## Yersinia pestis Large ribosomal subunit protein uL6 (rplF) [Q7CFT4]

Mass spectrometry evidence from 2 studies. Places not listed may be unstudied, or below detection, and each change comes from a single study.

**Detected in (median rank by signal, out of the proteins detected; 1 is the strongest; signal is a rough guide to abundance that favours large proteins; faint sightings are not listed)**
* cultured cells	no. 48 of 1600 (1 study)
* flea proventriculus (Yersinia pestis with Xenopsylla cheopis)	no. 170 of 1300 (1 study)

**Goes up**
* hdfR deletion vs wild type, grown at 37 °C — Yersinia pestis KIM10+ grown in LB broth at 37 °C to mid-exponential phase — 2.4× (n=5)